== SLIRP – SRA stem-loop interacting RNA binding protein, Canis lupus ==

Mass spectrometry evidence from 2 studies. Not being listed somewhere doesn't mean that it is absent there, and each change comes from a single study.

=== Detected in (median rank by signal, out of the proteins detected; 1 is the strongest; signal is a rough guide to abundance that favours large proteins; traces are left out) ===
- SI-6 cells (Canis lupus familiaris with Influenza A virus); no. 530 of 1300 (1 study)
- MDCK cells (Canis lupus familiaris with Influenza A virus); no. 600 of 1300 (1 study)
- endothelial colony-forming cells; no. 3700 of 7200 (1 study)